EBP2 (Probable rRNA-processing protein EBP2 homolog) in Arabidopsis thaliana

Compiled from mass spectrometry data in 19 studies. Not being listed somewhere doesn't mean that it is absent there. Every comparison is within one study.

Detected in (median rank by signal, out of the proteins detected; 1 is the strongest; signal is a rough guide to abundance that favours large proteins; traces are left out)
• whole plant — #2200 of 10000 (1 study)
• embryo — #1000 of 1900 (1 study)
• mature pollen — #1500 of 3700 (1 study)
• cell suspension culture — #1900 of 4800 (1 study)
• seed — #3300 of 7800 (1 study)
• seedling — #3300 of 5800 (5 studies, 1300 to 3700)

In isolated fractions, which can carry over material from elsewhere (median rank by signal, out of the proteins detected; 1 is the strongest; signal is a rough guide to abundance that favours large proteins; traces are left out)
• root, plasma membrane — #1400 of 4800 (1 study)
• cell suspension culture, soluble fraction — #1800 of 6000 (1 study)

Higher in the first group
• phosphate vs phosphate-starved, in Arabidopsis thaliana suspension cell cultures: 2-fold (n=4)
• ciaf1-1 mutant vs wild type Col-0, in leaves of mature rosette of Arabidopsis thaliana: 1.5-fold (n=2)

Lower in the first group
• Cvi-0 vs Col-0, freshly harvested seeds, monosomal fraction, in seeds of Arabidopsis thaliana accession Cvi-0 vs seeds of Arabidopsis thaliana accession Col-0: quantified only in Col FH mono (n=3)
• 72 h white light vs 0 h (etiolated), in whole seedlings of Arabidopsis thaliana Col-0 grown 3 days in the dark: 1.6-fold (n=3)
• light-grown vs dark-grown, in Arabidopsis thaliana cell suspension cultures: 1.5-fold (n=4)
• nitrogen starvation vs control with nitrogen, in Arabidopsis thaliana Col-0 plants: 2.6-fold (n=4)

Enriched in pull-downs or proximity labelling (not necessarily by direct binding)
• SPL-GFP anti-GFP pull-down vs input, in anti-GFP pull-downs from nuclear extracts of induced inflorescences of Arabidopsis thaliana pSPL:SPL-GFP pAP1:AP1-GR ap1 cal plants at 9 days after induction vs nuclear extracts of induced inflorescences of Arabidopsis thaliana pSPL:SPL-GFP pAP1:AP1-GR ap1 cal plants at 9 days after induction: 18-fold (n=4)
• PININ-TurboID vs TurboID-YFP control, in streptavidin pull-downs from 10-day-old Arabidopsis thaliana seedlings: 5.5-fold (n=3)
• TurboID-ROP6 pull-down vs TurboID-YFP alone, both mock-treated, in streptavidin pull-downs from 7-day-old Arabidopsis thaliana seedlings expressing TurboID-Venus-ROP6 vs streptavidin pull-downs from 7-day-old Arabidopsis thaliana seedlings expressing TurboID-YFP: 6.2-fold (n=3)
• TurboID-ROP6 pull-down vs TurboID-YFP alone, both IAA-treated, in streptavidin pull-downs from 7-day-old Arabidopsis thaliana seedlings expressing TurboID-Venus-ROP6 vs streptavidin pull-downs from 7-day-old Arabidopsis thaliana seedlings expressing TurboID-YFP: 11-fold (n=3)